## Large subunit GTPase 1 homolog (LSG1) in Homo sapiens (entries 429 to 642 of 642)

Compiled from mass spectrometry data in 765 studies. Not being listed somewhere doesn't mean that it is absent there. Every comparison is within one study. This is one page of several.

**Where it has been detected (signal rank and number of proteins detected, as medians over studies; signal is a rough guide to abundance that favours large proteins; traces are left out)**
A1847 cells; #2900 of 4400 (1 study)
pancreatic islets; #3400 of 5800 (2 studies, 3000 to 3800)
HSMM-C3 cells; #2900 of 4100 (1 study)
143B cells; #3000 of 4500 (1 study)
breast tumor; #3300 of 5400 (2 studies, 2700 to 3900)
KURAMOCHI cells; #3200 of 5100 (1 study)
HEK293 Flp-In cells; #4100 of 8400 (1 study)
organotypic epidermis; #3700 of 6700 (1 study)
breast; #3700 of 6600 (2 studies, 2600 to 4800)
transplanted colon organoids; #3800 of 6700 (1 study)
dentate gyrus; #3200 of 4900 (1 study)
peripheral blood mononuclear cells; #3600 of 6100 (2 studies, 3100 to 4100)
retinal pigment epithelium; #3900 of 7100 (1 study)
dermal lymphatic endothelial cells; #3200 of 4600 (1 study)
KGN cells; #3100 of 4600 (2 studies, 2900 to 3400)
iPSC-derived neural cells; #4200 of 8300 (1 study)
Burkitt lymphoma tumor; #3300 of 4900 (1 study)
iPSC-derived neuronal cells; #4100 of 7600 (1 study)
vertebra bone marrow; #3500 of 5400 (1 study)
colon goblet cells; #3900 of 6800 (1 study)
induced neurons; #4100 of 7600 (3 studies, 3700 to 4600)
CD4+CCR6+ T cells; #3400 of 5000 (1 study)
Ewing sarcoma xenograft tumors (Homo sapiens with Mus musculus); #3600 of 5600 (1 study)
prefrontal cortex; #4400 of 8500 (1 study)
Mast97 cells; #4500 of 8700 (1 study)
LM3 cells; #3500 of 5300 (1 study)
LX-2 cells; #4100 of 7300 (2 studies, 3500 to 4800)
NCI-H292 cells; #3700 of 6000 (1 study)
mobilized peripheral blood CD34+ cells; #4400 of 8300 (1 study)
leukemic stem/progenitor cells; #4300 of 7800 (1 study)
placenta barrier model; #4100 of 7000 (1 study)
liver; #4100 of 6900 (2 studies, 2800 to 5400)
H460 cells; #4000 of 6500 (1 study)
choroid plexus organoids; #3900 of 6300 (1 study)
peripheral blood leukemia cells; #3700 of 5600 (2 studies, 3700 to 3800)
iPSC-derived neurons; #4200 of 6900 (5 studies, 2200 to 4600)
LGG275 astrocytoma cells; #3700 of 5300 (1 study)
monocyte-derived macrophages; #3800 of 5700 (3 studies, 3000 to 4600)
kidney cortex; #4000 of 6200 (1 study)
intestinal organoid monolayers (Homo sapiens with microbial community); #4000 of 6300 (1 study)
cortical organoids; #4000 of 6100 (1 study)
kidney tubulointerstitium; #4200 of 6800 (1 study)
iPSC-derived retinal pigment epithelium; #4400 of 7600 (1 study)
iPSC-derived dopaminergic neurons; #4800 of 8800 (1 study)
blastocyst; #3900 of 5800 (1 study)
bone marrow mesenchymal stromal cells; #3900 of 5800 (1 study)
microglia; #4400 of 7200 (1 study)
prostate cancer organoids; #4400 of 7100 (1 study)
jejunal mucosa; #4300 of 6400 (1 study)
articular chondrocytes; #4600 of 7200 (1 study)
brain; #4400 of 6300 (1 study)
synovial membrane; #4700 of 7000 (1 study)
liver metastasis; #4800 of 7000 (1 study)

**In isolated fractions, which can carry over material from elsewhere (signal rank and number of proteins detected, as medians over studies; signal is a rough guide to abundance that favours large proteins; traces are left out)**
virions (Zaire ebolavirus with Homo sapiens); #340 of 3300 (1 study)
mammary epithelial cells, ribosomes; #220 of 880 (1 study)
A549 cells, early endosomes (Homo sapiens with Influenza A virus); #850 of 7400 (1 study)
PC-3 cells, membranes; #740 of 4600 (1 study)
Huh7 cells, cytoplasm; #1000 of 5700 (1 study)
HEK293 cells, polysome fractions 9-10; #760 of 2900 (1 study)
A549 cells, late endosomes (Homo sapiens with Influenza A virus); #1200 of 7200 (1 study)
K562 cells, mitochondria; #840 of 3100 (1 study)
glioblastoma cells, mitochondria-associated membranes; #1300 of 7500 (1 study)
fibroblasts, organelles; #1300 of 6700 (1 study)
NLF cells, plasma membrane; #1000 of 4300 (1 study)
Kelly cells, plasma membrane; #910 of 3400 (1 study)
K562 cells, NP-40-soluble fraction; #1200 of 5400 (1 study)
H1299 cells, nuclear inclusions; #930 of 3300 (1 study)
fibroblasts, organelles (Homo sapiens with Murine respirovirus); #1300 of 6700 (1 study)
HCT116 cells, membranes; #1000 of 3800 (1 study)
NGP cells, plasma membrane; #1300 of 5500 (1 study)
neuroblastoma xenograft, plasma membrane; #1300 of 4500 (1 study)
fibroblasts, nucleus (Homo sapiens with Murine respirovirus); #1600 of 6600 (1 study)
IMR-5 cells, plasma membrane; #1400 of 4500 (1 study)
fibroblasts, nucleus; #1600 of 6600 (1 study)
IMR-90 cells, insoluble fraction; #1800 of 7300 (1 study)

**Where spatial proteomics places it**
endoplasmic reticulum; Flp-In 293 cells, MRC-5 cells, U2OS cells, HEK293 cells, THP-1 cells, CFBE41o- cells

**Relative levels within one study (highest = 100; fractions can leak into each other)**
HCC1937 cells 100, SK-BR-3 cells 80, LCC2 cells 80, MCF7 cells 78, down to HCC1187 cells 53
SD-1 cells 100, SIG-M5 cells 95, HL-60 cells 92, UT-7 cells 91, down to Mono-Mac-6 cells 48
KYSE-270 cells 100, SU.86.86 cells 73, COR-L24 cells 40, TT cells 24
HCT116 cells 100, U2OS cells 81, RPE1 cells 61, HEK293T cells 52
PH5CH hepatocytes 100, Hep3B cells 100, HuH-1 cells 99, HuH-6 cells 86, down to PLC/PRF/5 cells 40
SK-MEL-2 cells 100, A431 cells 96, BLM cells 76, MCF7 cells 74, down to NCI-H2030 cells 42
PANC-1 cells 100, AsPC-1 cells 64, MIA PaCa-2 cells 44, HPAC cells 43, down to Panc 10.05 cells 30
PH5CH-LTm cells 100, HuH-1 cells 94, Hep3B cells 93, PH5CH cells 93, down to PLC/PRF/5 cells 38
GIN28 cells 100, GIN8 cells 57, GIN31 cells 51, astrocytes 43
GIN28 cells membranes 100, GIN8 cells membranes 75, GIN31 cells membranes 58, astrocytes membranes 44
NIH:OVCAR-3 cells 100, ES-2 cells 77, CaOV3 cells 53, JHOC-5 cells 51, down to KURAMOCHI cells 27
fractions of HEK293T cells: REEP5-positive ER membrane vesicles 100, microsomes 51, whole 39

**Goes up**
human A549 lung carcinoma cells; 4 Gy ionizing radiation vs unirradiated, both PRDX6 knockdown: 1.7× (n=3)
human A549-ACE2 cells; SARS-CoV-2 infection (24 h) vs mock: 2.2× (n=4)
primary B cells isolated from human peripheral blood and cultured; EBV infection (2 days) vs uninfected: 1.5× (n=3)
primary B cells isolated from human peripheral blood and cultured; EBV infection (4 days) vs uninfected: 1.4× (n=3)
primary B cells isolated from human peripheral blood and cultured; EBV infection (7 days) vs uninfected: 1.4× (n=3)
primary normal human bronchial epithelial cells (NHBE) grown in culture; DZNep vs vehicle, SARS-CoV infected: 1.5× (n=6)
human HEK293 wild-type cells; hypoxia (1% O2, 1 week) vs normoxia (21% O2): 1.7× (n=3)
human HFF-1 foreskin fibroblasts; HCMV infection (72 h) vs mock, in ZAP knockout cells: 1.9× (n=4)
human HMC3 microglial cells; narciclasine (24 h) vs DMSO: 1.6× (n=3)
human HMC3 microglial cells; Torin2 (24 h) vs DMSO: 1.8× (n=3)
human HT-29 colorectal adenocarcinoma cells; 25 µM mitragynine (24 h) vs DMSO vehicle: 2.2× (n=5)
human HT-29 colorectal adenocarcinoma cells; 50 µM mitragynine (24 h) vs DMSO vehicle: 1.8× (n=5)
human induced pluripotent stem cells 201B7 vs human dermal fibroblasts HDF1388 in culture; iPSC 201B7 vs parental dermal fibroblasts: 2.4× (n=3)
human Ff-I01 iPSCs differentiated into hepatocyte-like cells in 2D culture; day 7 of differentiation vs day 0 iPSCs: 1.5× (n=3)
human K562 chronic myeloid leukemia cells and their imatinib-resistant derivative ImR; imatinib-resistant ImR vs parental K562, both drug-free: 1.3× (n=4)
liver tissue from patients with hepatocellular carcinoma; hepatocellular carcinoma tumor vs adjacent non-tumor tissue: 2.8× (n=124)
membrane proteins from human lung adenocarcinoma cell lines; CL1-5 cell line vs CL1-0 cell line: 1.6× (n=3)
early-stage non-small cell lung cancer tumours; squamous cell carcinoma vs adenocarcinoma: 1.5× (n=32)
human OMM2.5 uveal melanoma cells expressing Cas9 with a doxycycline-inducible CDS2 sgRNA; doxycycline-induced CDS2 knockout vs DMSO vehicle: 1.4× (n=3)
laser-microdissected cells from formalin-fixed prostate tissue of a patient with signet ring cell carcinoma; signet ring carcinoma cells vs non-cancerous epithelial cells: 2.1× (n=3)
in vitro differentiated human SGBS adipocytes; 10 µM TBBPA vs DMSO (8 days): 1.6× (n=4)
human SW620 colorectal adenocarcinoma cells; Pladienolide B (1.5 nM, 48 h) vs untreated: 1.5× (n=3)
in vitro stimulated primary human T cells; chronic vs acute stimulation at day 6: 1.7× (n=3)
in vitro stimulated primary human T cells; chronic vs acute stimulation at day 8: 1.8× (n=3)
human UM-Chor1 chordoma cells expressing Cas9; TBXT-inhibiting DARPin D4 vs control DARPin E3_5, both with non-targeting sgRNA: 1.6× (n=3)
human UM-Chor1 chordoma cells expressing Cas9; TBXT-inhibiting DARPin D4 vs control DARPin E3_5, both with IGFBP3 knockout: 1.6× (n=3)

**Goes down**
human stem cell-derived lung alveolar type II epithelial cells; nsp15 H235A EndoU mutant vs wild-type SARS-CoV-2 (72 h): 2.7× (n=3)
human cerebral organoids derived from stem cells; day 25 vs day 0 of differentiation: 1.6× (n=4)
human cerebral organoids derived from stem cells; day 43 vs day 0 of differentiation: 1.9× (n=4)
human cerebral organoids derived from stem cells; day 70 vs day 0 of differentiation: 1.8× (n=4)
human cerebral organoids derived from stem cells; day 120 vs day 0 of differentiation: 1.8× (n=4)
10-week cortical organoids differentiated from human induced pluripotent stem cells vs human induced pluripotent stem cells (UCLiOO017-A-1 line); cortical organoids (IDMA medium) vs undifferentiated iPSCs: 4.6× (n=3)
10-week cortical organoids differentiated from human induced pluripotent stem cells vs human induced pluripotent stem cells (UCLiOO017-A-1 line); cortical organoids (BrainPhys medium) vs undifferentiated iPSCs: 8.8× (n=3)
cultured human cells (FamC set); Torin vs DMSO: 1.4× (n=4)
human neural stem cells differentiated in culture for 14 days vs human neural stem cells in culture; 14 days of differentiation (PBS) vs undifferentiated: 1.5× (n=3)
embryoid bodies differentiated from human H9 embryonic stem cells vs human H9 embryonic stem cells; embryoid body differentiation vs undifferentiated stem cells: 1.3× (n=3)
embryoid bodies differentiated from human HS980 embryonic stem cells vs human HS980 embryonic stem cells; embryoid body differentiation vs undifferentiated stem cells: 1.6× (n=3)
FACS-sorted erythroid cells from in vitro differentiation of human CD34+ hematopoietic stem and progenitor cells; orthochromatic stage vs polychromatophilic stage: 1.6× (n=4)
AIFM1 complex size-exclusion fractions (100-200 kDa) of lysates from human HEK293T cells; AIFM1 knockout vs wild type: quantified only in Wild type (n=4)
human hTERT RPE-1 retinal pigment epithelial cells; ionizing radiation-induced senescence vs proliferating cells: 1.9× (n=4)
induced hepatocytes differentiated from human iPSCs in culture vs human induced pluripotent stem cells; induced hepatocytes vs iPSCs, both control: 2.9× (n=5)
human hiPSC-derived Ngn2-induced neurons vs human hiPSCs; Ngn2-induced neurons (18 days) vs hiPSCs: 4.7× (n=2)
H9 human embryonic stem cells differentiating into induced neurons by NGN2 induction; day 1 vs day 0 of neuronal differentiation: 1.7× (n=2)
H9 human embryonic stem cells differentiating into induced neurons by NGN2 induction; day 2 vs day 0 of neuronal differentiation: 1.9× (n=2)
H9 human embryonic stem cells differentiating into induced neurons by NGN2 induction; day 4 vs day 0 of neuronal differentiation: 2.3× (n=2)
H9 human embryonic stem cells differentiating into induced neurons by NGN2 induction; day 6 vs day 0 of neuronal differentiation: 2.6× (n=2); this study has 3 more such comparisons
human iPSC-derived cells carrying doxycycline-inducible NGN2, cultured feeder-free; day 7 of neuronal induction vs undifferentiated iPSCs: 3.5× (n=3)
human iPSC-derived cells carrying doxycycline-inducible NGN2, cultured feeder-free; day 14 of neuronal induction vs undifferentiated iPSCs: 3× (n=3)
human iPSC-derived cardiomyocytes; day 60 vs day 5 of maturation, wild type: 5.6× (n=3)
human iPSC-derived cardiomyocytes; day 60 vs day 5 of maturation, cTnC D65A mutant: 3.1× (n=3)
human iPSC-derived endothelial cells vs human induced pluripotent stem cells; iPSC-derived endothelial cells (day 21) vs undifferentiated iPSCs: 2.1× (n=3)
human induced pluripotent stem cells differentiated into keratinocytes in culture; day 17 of differentiation vs day 0: 2.4× (n=5)
human KOLF2.1J iPSCs differentiated into neurons in culture; day 3 of neuronal differentiation vs undifferentiated iPSCs: 1.9× (n=5)
human KOLF2.1J iPSCs differentiated into neurons in culture; day 7 of neuronal differentiation vs undifferentiated iPSCs: 3.6× (n=5)
human KOLF2.1J iPSCs differentiated into neurons in culture; day 10 of neuronal differentiation vs undifferentiated iPSCs: 3.6× (n=5)
human KOLF2.1J iPSCs differentiated into neurons in culture; day 14 of neuronal differentiation vs undifferentiated iPSCs: 3.9× (n=5); this study has 2 more such comparisons
human NGN3-inducible iPSC-derived neurons (NGN3m line) differentiated in culture; day 3 vs day 0 of doxycycline-induced NGN3 differentiation: 1.7× (n=3)
human NGN3-inducible iPSC-derived neurons (NGN3m line) differentiated in culture; day 5 vs day 0 of doxycycline-induced NGN3 differentiation: 2× (n=3)
human K029A melanoma cells; chronic BRAF-inhibitor resistant vs parental, both DMSO-treated: 1.4× (n=3)
human K562 cells with SNORD127 gene inactivated; PMA vs untreated, in SNORD127-inactivated cells: 1.7× (n=3)
human K562 cells with SNORD91A gene inactivated; PMA vs untreated, in SNORD91A-inactivated cells: 1.7× (n=4)
human LUHMES cells differentiated towards neurons in culture; day 15 of differentiation vs day 0, wild type: 3.6× (n=3)
human MDA-MB-231 breast cancer cells; palbociclib (7 days) vs DMSO, in serum-containing medium: 1.3× (n=2)
human MDA-MB-231 triple-negative breast cancer cells; radioresistant vs parental (radiosensitive): 1.9× (n=3)
human ReNcell neural stem cells differentiated into neurons; day 3 vs day 0 of neuronal induction, 2D culture: 1.5× (n=2)
human ReNcell neural stem cells differentiated into neurons; day 8 vs day 0 of neuronal induction, 2D culture: 1.7× (n=2)
human ReNcell neural stem cells differentiated into neurons; day 18 vs day 0 of neuronal induction, 2D culture: 1.5× (n=2)
human SH-SY5Y neuroblastoma cells; differentiated vs undifferentiated, wild type: 1.5× (n=3)
human pluripotent stem cells differentiating into cerebral organoids; 8 days vs 0 min of differentiation: 1.4× (n=4)
human THP-1 cells; Semliki Forest virus infection vs mock: 4.3× (n=4)
XRNAX interphase extracts from KSHV-infected human TREx-BCBL1-RTA cells; lytic reactivation vs latent, both UV-crosslinked: 4.4× (n=2)
tissue-engineered human veins; reconditioning with whole blood vs decellularized: 1.3× (n=15)
human WaGa Merkel cell carcinoma cells; TA shRNA knockdown vs wild type (10 days): 1.7× (n=3)

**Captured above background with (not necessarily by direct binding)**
streptavidin pull-downs from human 16HBE bronchial epithelial cells; CAR-BirA BioID vs control construct: quantified only in CAR-BirA (n=4)
anti-His pull-downs from human A549 lung carcinoma cells transfected with GFP-His-tagged constructs; NCAP-GFP-His pull-down vs GFP-His alone, both after 100 µM arsenite for 1 h: 2.7× (n=3)
anti-His pull-downs from human A549 lung carcinoma cells transfected with GFP-His-tagged constructs; NCAP-GFP-His pull-down vs GFP-His alone, both untreated: 6.4× (n=3)
anti-FLAG pull-downs from human CHLA-266 atypical teratoid rhabdoid tumor cells; 3xFLAG-AMBRA1 pull-down vs 3xFLAG alone: 3.5× (n=5)
streptavidin pull-downs of biotinylated proteins from human cells expressing TurboID constructs; TurboID-KCNK3 pull-down vs YFP or empty-vector control: quantified only in TurboID-KCNK3 (n=4)
streptavidin pull-downs of biotinylated proteins from human cells with doxycycline-inducible TurboID fusions; RAF1 catalytic domain-TurboID vs GFP-TurboID, both in full medium: 2.6× (n=3)
streptavidin pull-downs of biotinylated proteins from human cells with doxycycline-inducible TurboID fusions; RAF1 catalytic domain-TurboID vs GFP-TurboID, both serum starved for 20 h: 2.2× (n=3)
streptavidin pull-downs of biotinylated proteins from human cells with doxycycline-inducible TurboID fusions; RAF1 catalytic domain-TurboID vs GFP-TurboID, both amino acid starved for 30 min: 2.2× (n=3)
streptavidin bead pull-downs from lysates of differentiated human KM571 muscle cells; 2'MOE phosphorothioate SSO pull-down vs beads alone: 3.8× (n=3)
anti-FLAG pull-downs from human DU145 cells; SpCas9-Flag pull-down vs negative control pull-down: 3.6× (n=3)
lncRNA RAP-MS pull-downs from human foreskin fibroblasts lytically infected with HCMV Toledo; RNA4.9 sense probe vs antisense probe: quantified only in RNA4.9 sense (n=2)
BirA*-FLAG bait BioID streptavidin pull-downs from human Flp-In T-REx 293 cells; Kir2.1 Δ314-315 mutant BioID vs transmembrane control BioID: 4× (n=3)
anti-HA immunoprecipitates from human HEK293 cells stably expressing GFP or HA-tagged mouse iRhom2; wild-type iRhom2-3xHA pull-down vs GFP control: quantified only in wild-type iRhom2 (n=3)
streptavidin pull-downs of biotinylated proteins from human HEK293 Flp-In T-REx cells carrying BirA*-FLAG-HDLBP; BirA*-FLAG-HDLBP induced (doxycycline) vs uninduced, both with biotin: quantified only in HDLBP BioID (n=2)
StrepTactin pull-downs from human HEK293 Flp-In T-REx cells; G73,74A FUBI-eS30-StHA pull-down vs HASt-GFP pull-down: quantified only in G73,74A mutant (n=3)
pull-downs with recombinant K57A-Rlig1 from lysates of human HEK293 Rlig1-knockout cells vs pull-downs with beads alone from lysates of human HEK293 Rlig1-knockout cells; K57A-Rlig1 pull-down vs bead control, unstressed cells: 4.2× (n=3)
pull-downs with recombinant AMP-Rlig1 from lysates of human HEK293 Rlig1-knockout cells vs pull-downs with beads alone from lysates of human HEK293 Rlig1-knockout cells; AMP-Rlig1 pull-down vs bead control, menadione-treated cells: 4.4× (n=3)
pull-downs with recombinant K57A-Rlig1 from lysates of human HEK293 Rlig1-knockout cells vs pull-downs with beads alone from lysates of human HEK293 Rlig1-knockout cells; K57A-Rlig1 pull-down vs bead control, menadione-treated cells: 4.2× (n=3)
streptavidin pull-downs of biotinylated proteins from human HEK293 Flp-In cells expressing TurboID-RNF10 vs streptavidin pull-downs of biotinylated proteins from human HEK293 Flp-In cells expressing TurboID-eGFP; TurboID-RNF10 (24 h) pull-down vs TurboID-eGFP (6 h induction) pull-down: 2.3× (n=3)
streptavidin pull-downs of APEX2-labelled proteins from doxycycline-induced human HEK293T cells expressing APEX2 fusion constructs; wild-type TTP-APEX2 pull-down vs GFP-APEX2 control: 2.3× (n=3)
anti-HA pull-downs from FBXO31-knockout human HEK293T cells expressing HA-FBXO31(ΔF-box) vs FBXO31-knockout human HEK293T cells without HA-tagged bait, anti-HA pull-downs; HA-FBXO31(ΔF-box) pull-down vs no-bait control, untreated cells: 5.6× (n=3)
streptavidin pull-downs from ER membrane fractions of human HEK293T cells treated with oleic acid; TurboID-TMEM120A vs TurboID-NES: 5.3× (n=3)
streptavidin pull-downs of biotinylated proteins from human HMC-1.2 mast cell leukemia cells expressing IRE1α-TurboID vs streptavidin pull-downs of biotinylated proteins from human HMC-1.2 mast cell leukemia cells expressing V5-TurboID; IRE1α-TurboID vs V5-TurboID control, both with DMSO: 37× (n=3)
streptavidin pull-downs of biotinylated proteins from human HMC-1.2 mast cell leukemia cells expressing IRE1α-TurboID vs streptavidin pull-downs of biotinylated proteins from human HMC-1.2 mast cell leukemia cells expressing V5-TurboID; IRE1α-TurboID vs V5-TurboID control, both with tunicamycin: 8.9× (n=3)
streptavidin pull-downs of biotinylated proteins from human HMC-1.2 mast cell leukemia cells expressing IRE1β-TurboID vs streptavidin pull-downs of biotinylated proteins from human HMC-1.2 mast cell leukemia cells expressing V5-TurboID; IRE1β-TurboID vs V5-TurboID control, both with DMSO: 23× (n=3)
streptavidin pull-downs of biotinylated proteins from human HMC-1.2 mast cell leukemia cells expressing IRE1β-TurboID vs streptavidin pull-downs of biotinylated proteins from human HMC-1.2 mast cell leukemia cells expressing V5-TurboID; IRE1β-TurboID vs V5-TurboID control, both with tunicamycin: 5.1× (n=3)
streptavidin pull-downs of biotinylated proteins from human Jurkat T cells; Kv1.3-TurboID fusion pull-down vs non-TurboID control pull-down: quantified only in Kv1.3-TurboID (n=3)
streptavidin pull-downs of miniTurbo proximity labelling in human KBM7 cells; APH1A-miniTurbo pull-down vs GFP-miniTurbo, both DMSO: 2.8× (n=3)
GFP-Trap pull-downs from human U2OS cells with doxycycline-inducible GFP-FAM111 constructs; GFP-FAM111A wild type with doxycycline vs no doxycycline: 2.4× (n=3)

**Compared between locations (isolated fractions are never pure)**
Homo sapiens CD4+ T cells; membrane/organelle fraction vs cytosol, resting cells: 2.5× higher (n=3)
Homo sapiens; fibroblasts vs iPSCs: 1.7× lower (n=3)
Homo sapiens; foreskin fibroblasts vs H9 embryonic stem cells: 1.5× lower (n=3)
Homo sapiens; foreskin fibroblasts vs HS980 embryonic stem cells: 1.6× lower (n=3)
Homo sapiens HBMEC/ciB cells; plasma membrane vs crude membrane in HBMEC/ciB cells: 2.2× lower (n=3)
Homo sapiens; HepG2 cells vs PH5CH hepatocytes: 1.8× lower (n=3)
Homo sapiens; HLE cells vs PH5CH hepatocytes: 2.2× lower (n=3)
Homo sapiens; HUVECs vs iPSCs: 2.2× lower (n=3)
Homo sapiens; KURAMOCHI vs OVSAHO cells: 1.6× lower (n=6)
Homo sapiens; KURAMOCHI vs NIHOVCAR3 cells: 3.7× lower (n=6)
Homo sapiens; KURAMOCHI vs CAOV3 cells: 2× lower (n=6)
Homo sapiens; liver sinusoidal endothelial cells vs hepatocytes: 2.6× higher (n=3)
Homo sapiens; SCC-25 cells vs HSC-6 cells: 1.8× higher (n=3)

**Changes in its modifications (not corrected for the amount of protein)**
S11 phosphorylation (Q9H089): human retinal pigment epithelial cells; okadaic acid vs untreated: 2.1× higher (n=3)
S272 phosphorylation (Q9H089): human OVCAR5 ovarian cancer cells; cisplatin for 24 h vs untreated, V5-CT45 cells: 5.6× lower (n=4)
S333 phosphorylation (Q9H089): human PANC-1 pancreatic carcinoma cells; vvDD-IL2 vaccinia virus infection vs mock: 5.1× higher (n=4)
S340 phosphorylation (Q9H089): human pluripotent stem cells differentiating into cerebral organoids; 4 days vs 0 min of differentiation: 1.5× lower (n=4)
S340 phosphorylation (Q9H089): human pluripotent stem cells differentiating into cerebral organoids; 8 days vs 0 min of differentiation: 2.4× lower (n=4)
S344 phosphorylation (Q9H089): human PANC-1 pancreatic carcinoma cells; vvDD-IL2 vaccinia virus infection vs mock: 8.4× higher (n=4)
S413 phosphorylation (Q9H089): human BL-2 Burkitt lymphoma cells; 30 min anti-IgM stimulation vs unstimulated, both with DMSO solvent: 1.9× higher (n=2)
S97 phosphorylation (Q9H089): human HaCaT cells; 10% serum (10 min) vs untreated: 110× higher (n=4)
S97 phosphorylation (Q9H089): human RPE-1 retinal pigment epithelial cells; DYRK1A(WT)-SFB overexpression vs parental: 1.4× higher (n=4)
S97 phosphorylation (Q9H089): human RPE-1 retinal pigment epithelial cells; kinase-dead DYRK1A(K188R)-SFB vs wild-type DYRK1A-SFB overexpression: 1.4× lower (n=4)
T417 phosphorylation (Q9H089): human SW-480 colorectal adenocarcinoma cells; LB-100 (4 µM, 12 h) vs untreated: 5.7× higher (n=4)